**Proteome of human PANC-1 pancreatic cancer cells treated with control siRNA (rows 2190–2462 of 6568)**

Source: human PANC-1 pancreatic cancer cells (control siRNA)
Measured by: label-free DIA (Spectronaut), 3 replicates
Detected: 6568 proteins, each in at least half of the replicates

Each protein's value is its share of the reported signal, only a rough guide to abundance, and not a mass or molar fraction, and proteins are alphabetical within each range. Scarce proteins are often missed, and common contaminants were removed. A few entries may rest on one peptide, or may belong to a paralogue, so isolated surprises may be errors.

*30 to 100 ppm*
AAMP Angio-associated migratory cell protein [Q13685]
AASDHPPT L-aminoadipate-semialdehyde dehydrogenase-phosphopantetheinyl transferase [Q9NRN7]
AATF Protein AATF [Q9NY61]
ABCF3 ATP-binding cassette sub-family F member 3 [Q9NUQ8]
ABR Active breakpoint cluster region-related protein [Q12979]
ACBD3 Golgi resident protein GCP60 [Q9H3P7]
ACSL4 Long-chain-fatty-acid--CoA ligase 4 [O60488]
ADPGK ADP-dependent glucokinase [Q9BRR6]
AGFG1 Arf-GAP domain and FG repeat-containing protein 1 [P52594]
AGO3 Protein argonaute-3 [Q9H9G7]
AIFM2 Ferroptosis suppressor protein 1 [Q9BRQ8]
AKR1C1 Aldo-keto reductase family 1 member C1 [Q04828]
AKR1C3 Aldo-keto reductase family 1 member C3 [P42330]
ALDH3A2 Aldehyde dehydrogenase family 3 member A2 [P51648]
ALG1 Chitobiosyldiphosphodolichol beta-mannosyltransferase [Q9BT22]
ANO10 Anoctamin-10 [Q9NW15]
AP3B2 AP-3 complex subunit beta-2 [Q13367]
APOO MICOS complex subunit MIC26 [Q9BUR5]
ARFGEF1 Brefeldin A-inhibited guanine nucleotide-exchange protein 1 [Q9Y6D6]
ARFIP1 Arfaptin-1 [P53367]
ARHGEF2 Rho guanine nucleotide exchange factor 2 [Q92974]
ARL1 ADP-ribosylation factor-like protein 1 [P40616]
ARMC9 LisH domain-containing protein ARMC9 [Q7Z3E5]
ARMT1 Damage-control phosphatase ARMT1 [Q9H993]
ATP2B4 Plasma membrane calcium-transporting ATPase 4 [P23634]
AUP1 Lipid droplet-regulating VLDL assembly factor AUP1 [Q9Y679]
BAG3 BAG family molecular chaperone regulator 3 [O95817]
BAX Apoptosis regulator BAX [Q07812]
CAB39 Calcium-binding protein 39 [Q9Y376]
CD2BP2 CD2 antigen cytoplasmic tail-binding protein 2 [O95400]
CD320 CD320 antigen [Q9NPF0]
CD70 CD70 antigen [P32970]
CEND1 Cell cycle exit and neuronal differentiation protein 1 [Q8N111]
CEP170 Centrosomal protein of 170 kDa [Q5SW79]
CHD1L Chromodomain-helicase-DNA-binding protein 1-like [Q86WJ1]
CHMP1A Charged multivesicular body protein 1a [Q9HD42]
CHMP3 Charged multivesicular body protein 3 [Q9Y3E7]
CISD2 CDGSH iron-sulfur domain-containing protein 2 [Q8N5K1]
CLIP1 CAP-Gly domain-containing linker protein 1 [P30622]
CLPP ATP-dependent Clp protease proteolytic subunit, mitochondrial [Q16740]
CLU Clusterin [P10909]
CNIH4 Protein cornichon homolog 4 [Q9P003]
CNP 2',3'-cyclic-nucleotide 3'-phosphodiesterase [P09543]
COIL Coilin [P38432]
COMMD2 COMM domain-containing protein 2 [Q86X83]
COPS7A COP9 signalosome complex subunit 7a [Q9UBW8]
COPS8 COP9 signalosome complex subunit 8 [Q99627]
CPD Carboxypeptidase D [O75976]
CSNK1A1 Casein kinase I isoform alpha [P48729]
CTBP2 C-terminal-binding protein 2 [P56545]
CTSL Procathepsin L [P07711]
CTSZ Cathepsin Z [Q9UBR2]
CUL2 Cullin-2 [Q13617]
CYB5A Cytochrome b5 [P00167]
DARS2 Aspartate--tRNA ligase, mitochondrial [Q6PI48]
DCAF13 DDB1- and CUL4-associated factor 13 [Q9NV06]
DCTPP1 dCTP pyrophosphatase 1 [Q9H773]
DDAH2 Putative hydrolase DDAH2 [O95865]
DDX56 Probable ATP-dependent RNA helicase DDX56 [Q9NY93]
DECR2 Peroxisomal 2,4-dienoyl-CoA reductase [(3E)-enoyl-CoA-producing] [Q9NUI1]
DGKA Diacylglycerol kinase alpha [P23743]
DHX30 ATP-dependent RNA helicase DHX30 [Q7L2E3]
DHX36 ATP-dependent DNA/RNA helicase DHX36 [Q9H2U1]
DHX37 Probable ATP-dependent RNA helicase DHX37 [Q8IY37]
DIMT1 Dimethyladenosine transferase [Q9UNQ2]
DNAJB6 DnaJ homolog subfamily B member 6 [O75190]
DNAJC11 DnaJ homolog subfamily C member 11 [Q9NVH1]
DNTTIP2 Deoxynucleotidyltransferase terminal-interacting protein 2 [Q5QJE6]
DOCK7 Dedicator of cytokinesis protein 7 [Q96N67]
DPY30 Protein dpy-30 homolog [Q9C005]
EIF2B4 Translation initiation factor eIF2B subunit delta [Q9UI10]
EMC2 ER membrane protein complex subunit 2 [Q15006]
EPHX1 Epoxide hydrolase 1 [P07099]
EPN1 Epsin-1 [Q9Y6I3]
ERAL1 GTPase Era, mitochondrial [O75616]
ERAP2 Endoplasmic reticulum aminopeptidase 2 [Q6P179]
ERRFI1 ERBB receptor feedback inhibitor 1 [Q9UJM3]
ESF1 ESF1 homolog [Q9H501]
EXOSC1 Exosome complex component CSL4 [Q9Y3B2]
EXOSC9 Exosome complex component RRP45 [Q06265]
F11R Junctional adhesion molecule A [Q9Y624]
FBXO17 F-box only protein 17 [Q96EF6]
FHL1 Four and a half LIM domains protein 1 [Q13642]
FIP1L1 Pre-mRNA 3'-end-processing factor FIP1 [Q6UN15]
FMR1 Fragile X messenger ribonucleoprotein 1 [Q06787]
FRMD8 FERM domain-containing protein 8 [Q9BZ67]
GALNT1 Polypeptide N-acetylgalactosaminyltransferase 1 [Q10472]
GAR1 H/ACA ribonucleoprotein complex subunit 1 [Q9NY12]
GATD3 Glutamine amidotransferase-like class 1 domain-containing protein 3, mitochondrial [P0DPI2]
GET3 ATPase GET3 [O43681]
GMPPA Mannose-1-phosphate guanylyltransferase regulatory subunit alpha [Q96IJ6]
GOPC Golgi-associated PDZ and coiled-coil motif-containing protein [Q9HD26]
GOSR1 Golgi SNAP receptor complex member 1 [O95249]
GTF2F1 General transcription factor IIF subunit 1 [P35269]
H1-0 Histone H1.0 [P07305]
H3C15 Histone H3.2 [Q71DI3]
HARS2 Histidine--tRNA ligase, mitochondrial [P49590]
HDHD5 Haloacid dehalogenase-like hydrolase domain-containing 5 [Q9BXW7]
HEG1 Protein HEG homolog 1 [Q9ULI3]
HIF1AN Hypoxia-inducible factor 1-alpha inhibitor [Q9NWT6]
HINT2 Adenosine 5'-monophosphoramidase HINT2 [Q9BX68]
HMGCL Hydroxymethylglutaryl-CoA lyase, mitochondrial [P35914]
HNRNPA1L3 Heterogeneous nuclear ribonucleoprotein A1-like 3 [A0A2R8Y4L2]
HRAS GTPase HRas [P01112]
HSPA14 Heat shock 70 kDa protein 14 [Q0VDF9]
HTATSF1 17S U2 SnRNP complex component HTATSF1 [O43719]
IFT27 Intraflagellar transport protein 27 homolog [Q9BW83]
IK Protein Red [Q13123]
IMP4 U3 small nucleolar ribonucleoprotein protein IMP4 [Q96G21]
ISYNA1 Inositol-3-phosphate synthase 1 [Q9NPH2]
JUP Junction plakoglobin [P14923]
KIF2A Kinesin-like protein KIF2A [O00139]
KIF2C Kinesin-like protein KIF2C [Q99661]
KNSTRN Small kinetochore-associated protein [Q9Y448]
KRR1 KRR1 small subunit processome component homolog [Q13601]
LAMB1 Laminin subunit beta-1 [P07942]
LAMTOR3 Ragulator complex protein LAMTOR3 [Q9UHA4]
LIMS1 LIM and senescent cell antigen-like-containing domain protein 1 [P48059]
LMAN2L VIP36-like protein [Q9H0V9]
LOXL2 Lysyl oxidase homolog 2 [Q9Y4K0]
LPCAT2 Lysophosphatidylcholine acyltransferase 2 [Q7L5N7]
LRBA Lipopolysaccharide-responsive and beige-like anchor protein [P50851]
LRRN2 Leucine-rich repeat neuronal protein 2 [O75325]
LSM5 U6 snRNA-associated Sm-like protein LSm5 [Q9Y4Y9]
LUC7L3 Luc7-like protein 3 [O95232]
LYAR Cell growth-regulating nucleolar protein [Q9NX58]
MAP1B Microtubule-associated protein 1B [P46821]
MAP3K20 Mitogen-activated protein kinase kinase kinase 20 [Q9NYL2]
MEA1 Male-enhanced antigen 1 [Q16626]
MPG DNA-3-methyladenine glycosylase [P29372]
MRPL46 Large ribosomal subunit protein mL46 [Q9H2W6]
MRPS22 Small ribosomal subunit protein mS22 [P82650]
MRPS27 Small ribosomal subunit protein mS27 [Q92552]
MRPS7 Small ribosomal subunit protein uS7m [Q9Y2R9]
MSTO1 Protein misato homolog 1 [Q9BUK6]
MTA2 Metastasis-associated protein MTA2 [O94776]
MTHFS 5-formyltetrahydrofolate cyclo-ligase [P49914]
MTX1 Metaxin-1 [Q13505]
MVD Diphosphomevalonate decarboxylase [P53602]
NAPG Gamma-soluble NSF attachment protein [Q99747]
NDUFA9 NADH dehydrogenase [ubiquinone] 1 alpha subcomplex subunit 9, mitochondrial [Q16795]
NDUFS5 NADH dehydrogenase [ubiquinone] iron-sulfur protein 5 [O43920]
NIP7 60S ribosome subunit biogenesis protein NIP7 homolog [Q9Y221]
NME3 Nucleoside diphosphate kinase 3 [Q13232]
NOB1 RNA-binding protein NOB1 [Q9ULX3]
NOL11 Nucleolar protein 11 [Q9H8H0]
NTPCR Cancer-related nucleoside-triphosphatase [Q9BSD7]
NUBP1 Cytosolic Fe-S cluster assembly factor NUBP1 [P53384]
NUCB2 Nucleobindin-2 [P80303]
NUP160 Nuclear pore complex protein Nup160 [Q12769]
NUP58 Nucleoporin p58/p45 [Q9BVL2]
NUP62 Nuclear pore glycoprotein p62 [P37198]
NUP85 Nuclear pore complex protein Nup85 [Q9BW27]
OGA Protein O-GlcNAcase [O60502]
PABPC3 Polyadenylate-binding protein 3 [Q9H361]
PALS2 Protein PALS2 [Q9NZW5]
PAM16 Mitochondrial import inner membrane translocase subunit TIM16 [Q9Y3D7]
PARP4 Protein mono-ADP-ribosyltransferase PARP4 [Q9UKK3]
PAWR PRKC apoptosis WT1 regulator protein [Q96IZ0]
PDCD2L Programmed cell death protein 2-like [Q9BRP1]
PDE12 2',5'-phosphodiesterase 12 [Q6L8Q7]
PDIA5 Protein disulfide-isomerase A5 [Q14554]
PEX11B Peroxisomal membrane protein 11B [O96011]
PGM3 Phosphoacetylglucosamine mutase [O95394]
PHC2 Polyhomeotic-like protein 2 [Q8IXK0]
PIK3CA Phosphatidylinositol 4,5-bisphosphate 3-kinase catalytic subunit alpha isoform [P42336]
PIN4 Peptidyl-prolyl cis-trans isomerase NIMA-interacting 4 [Q9Y237]
PITHD1 PITH domain-containing protein 1 [Q9GZP4]
PLEKHF1 Pleckstrin homology domain-containing family F member 1 [Q96S99]
POFUT2 GDP-fucose protein O-fucosyltransferase 2 [Q9Y2G5]
POGLUT1 Protein O-glucosyltransferase 1 [Q8NBL1]
POLDIP3 Polymerase delta-interacting protein 3 [Q9BY77]
POLR2C DNA-directed RNA polymerase II subunit RPB3 [P19387]
PON1 Serum paraoxonase/arylesterase 1 [P27169]
PPIL3 Peptidyl-prolyl cis-trans isomerase-like 3 [Q9H2H8]
PPIL4 Peptidyl-prolyl cis-trans isomerase-like 4 [Q8WUA2]
PPM1L Protein phosphatase 1L [Q5SGD2]
PPP1R2 Protein phosphatase inhibitor 2 [P41236]
PPP3CB Serine/threonine-protein phosphatase 2B catalytic subunit beta isoform [P16298]
PPP4C Serine/threonine-protein phosphatase 4 catalytic subunit [P60510]
PPT1 Palmitoyl-protein thioesterase 1 [P50897]
PPWD1 Peptidylprolyl isomerase domain and WD repeat-containing protein 1 [Q96BP3]
PRDX4 Peroxiredoxin-4 [Q13162]
PRKCI Protein kinase C iota type [P41743]
PRPF3 U4/U6 small nuclear ribonucleoprotein Prp3 [O43395]
PRPF31 U4/U6 small nuclear ribonucleoprotein Prp31 [Q8WWY3]
PRPSAP1 Phosphoribosyl pyrophosphate synthase-associated protein 1 [Q14558]
PSMB9 Proteasome subunit beta type-9 [P28065]
PTK7 Inactive tyrosine-protein kinase 7 [Q13308]
PTPN14 Tyrosine-protein phosphatase non-receptor type 14 [Q15678]
PUM1 Pumilio homolog 1 [Q14671]
PYCR2 Pyrroline-5-carboxylate reductase 2 [Q96C36]
PYGL Glycogen phosphorylase, liver form [P06737]
PYM1 Partner of Y14 and mago [Q9BRP8]
QNG1 Queuosine 5'-phosphate N-glycosylase/hydrolase [Q5T6V5]
QTRT1 Queuine tRNA-ribosyltransferase catalytic subunit 1 [Q9BXR0]
QTRT2 Queuine tRNA-ribosyltransferase accessory subunit 2 [Q9H974]
RAB3GAP1 Rab3 GTPase-activating protein catalytic subunit [Q15042]
RACGAP1 Rac GTPase-activating protein 1 [Q9H0H5]
RAD18 E3 ubiquitin-protein ligase RAD18 [Q9NS91]
RALA Ras-related protein Ral-A [P11233]
RAP1GDS1 Rap1 GTPase-GDP dissociation stimulator 1 [P52306]
RBM15 RNA-binding protein 15 [Q96T37]
RBM4 RNA-binding protein 4 [Q9BWF3]
RDH11 Retinol dehydrogenase 11 [Q8TC12]
RHPN2P1 Putative rhophilin-2-like protein RHPN2P1 [A8MT19]
RLIG1 RNA ligase 1 [Q8N999]
RNF181 E3 ubiquitin-protein ligase RNF181 [Q9P0P0]
RPL36AL Ribosomal protein eL42-like [Q969Q0]
RPL37A Large ribosomal subunit protein eL43 [P61513]
RPP40 Ribonuclease P protein subunit p40 [O75818]
RPTOR Regulatory-associated protein of mTOR [Q8N122]
S100A13 Protein S100-A13 [Q99584]
SAR1B Small COPII coat GTPase SAR1B [Q9Y6B6]
SART3 Spliceosome associated factor 3, U4/U6 recycling protein [Q15020]
SCYL2 SCY1-like protein 2 [Q6P3W7]
SDF4 45 kDa calcium-binding protein [Q9BRK5]
SETD7 Histone-lysine N-methyltransferase SETD7 [Q8WTS6]
SGPL1 Sphingosine-1-phosphate lyase 1 [O95470]
SIRT2 NAD-dependent protein deacetylase sirtuin-2 [Q8IXJ6]
SKIC3 Superkiller complex protein 3 [Q6PGP7]
SLC25A1 Tricarboxylate transport protein, mitochondrial [P53007]
SLC35B2 Adenosine 3'-phospho 5'-phosphosulfate transporter 1 [Q8TB61]
SLC38A2 Sodium-coupled neutral amino acid symporter 2 [Q96QD8]
SLTM SAFB-like transcription modulator [Q9NWH9]
SMAP Small acidic protein [O00193]
SMAP1 Stromal membrane-associated protein 1 [Q8IYB5]
SMARCC2 SWI/SNF complex subunit SMARCC2 [Q8TAQ2]
SMTN Smoothelin [P53814]
SNW1 SNW domain-containing protein 1 [Q13573]
SNX17 Sorting nexin-17 [Q15036]
SNX27 Sorting nexin-27 [Q96L92]
SOAT1 Sterol O-acyltransferase 1 [P35610]
SORD Sorbitol dehydrogenase [Q00796]
SRSF10 Serine/arginine-rich splicing factor 10 [O75494]
SRSF4 Serine/arginine-rich splicing factor 4 [Q08170]
STAM2 Signal transducing adapter molecule 2 [O75886]
STARD13 StAR-related lipid transfer protein 13 [Q9Y3M8]
STEAP3 Metalloreductase STEAP3 [Q658P3]
STIM1 Stromal interaction molecule 1 [Q13586]
STXBP1 Syntaxin-binding protein 1 [P61764]
SUN1 SUN domain-containing protein 1 [O94901]
SYTL2 Synaptotagmin-like protein 2 [Q9HCH5]
TEFM Transcription elongation factor, mitochondrial [Q96QE5]
TIGAR Fructose-2,6-bisphosphatase TIGAR [Q9NQ88]
TMEM230 Transmembrane protein 230 [Q96A57]
TMEM70 Transmembrane protein 70, mitochondrial [Q9BUB7]
TMEM87B Transmembrane protein 87B [Q96K49]
TMX3 Protein disulfide-isomerase TMX3 [Q96JJ7]
TRAPPC3 Trafficking protein particle complex subunit 3 [O43617]
TRIR Telomerase RNA component interacting RNase [Q9BQ61]
TRMT6 tRNA (adenine(58)-N(1))-methyltransferase non-catalytic subunit TRM6 [Q9UJA5]
TSPAN13 Tetraspanin-13 [O95857]
TSPYL5 Testis-specific Y-encoded-like protein 5 [Q86VY4]
TXNRD2 Thioredoxin reductase 2, mitochondrial [Q9NNW7]
TYMP Thymidine phosphorylase [P19971]
U2SURP U2 snRNP-associated SURP motif-containing protein [O15042]
UACA Uveal autoantigen with coiled-coil domains and ankyrin repeats [Q9BZF9]
UBL5 Ubiquitin-like protein 5 [Q9BZL1]
UCK2 Uridine-cytidine kinase 2 [Q9BZX2]
UFL1 E3 UFM1-protein ligase 1 [O94874]
UHRF1 E3 ubiquitin-protein ligase UHRF1 [Q96T88]
UROD Uroporphyrinogen decarboxylase [P06132]
VKORC1L1 Vitamin K epoxide reductase complex subunit 1-like protein 1 [Q8N0U8]
VPS28 Vacuolar protein sorting-associated protein 28 homolog [Q9UK41]
WBP11 WW domain-binding protein 11 [Q9Y2W2]
WDR36 WD repeat-containing protein 36 [Q8NI36]
WDR43 WD repeat-containing protein 43 [Q15061]
YIPF4 Protein YIPF4 [Q9BSR8]
YME1L1 ATP-dependent zinc metalloprotease YME1L1 [Q96TA2]
ZC3H11A Zinc finger CCCH domain-containing protein 11A [O75152]
ZNF622 Cytoplasmic 60S subunit biogenesis factor ZNF622 [Q969S3]
ZNHIT2 Zinc finger HIT domain-containing protein 2 [Q9UHR6]